nusG – Transcription termination/antitermination protein NusG in Pseudomonas aeruginosa

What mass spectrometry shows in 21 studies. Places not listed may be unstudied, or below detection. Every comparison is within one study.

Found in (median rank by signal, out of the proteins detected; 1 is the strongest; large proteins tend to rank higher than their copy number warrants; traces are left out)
cultured cells (Pseudomonas aeruginosa with Pseudomonas phage WCHPA-P1) | #22 of 3400 (1 study)
intracellular in epithelial cells (Pseudomonas aeruginosa with Homo sapiens) | #220 of 4200 (1 study)
cultured cells | #200 of 2700 (16 studies, middle half 140 to 350)
cultured cells (Pseudomonas aeruginosa with Pseudomonas phage phiKZ) | #220 of 3000 (2 studies, 180 to 260)
pellicle biofilm | #760 of 1800 (1 study)

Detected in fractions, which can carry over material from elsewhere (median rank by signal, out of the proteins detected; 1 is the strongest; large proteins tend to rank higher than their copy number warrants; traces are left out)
cultured cells, soluble fraction | #130 of 2200 (1 study)
cultured cells, extracellular vesicles | #170 of 1800 (1 study)
cultured cells, outer membrane | #120 of 490 (1 study)
cultured cells, membranes | #390 of 3600 (1 study)

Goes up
oxaborole-resistant mutant 5 vs wild type [Pseudomonas aeruginosa cultured in LB medium to early stationary phase]: 1.6x (n=4)
oxaborole-resistant mutant 7 vs wild type [Pseudomonas aeruginosa cultured in LB medium to early stationary phase]: 1.5x (n=4)
oxaborole-resistant mutant 10 vs wild type [Pseudomonas aeruginosa cultured in LB medium to early stationary phase]: 1.7x (n=4)
oxaborole-resistant mutant 11 vs wild type [Pseudomonas aeruginosa cultured in LB medium to early stationary phase]: 1.7x (n=4)
nutrient-replete growth vs 48 h nitrogen starvation [Pseudomonas aeruginosa UCBPP-PA14 cells in MOPS minimal medium]: 2.2x (n=4)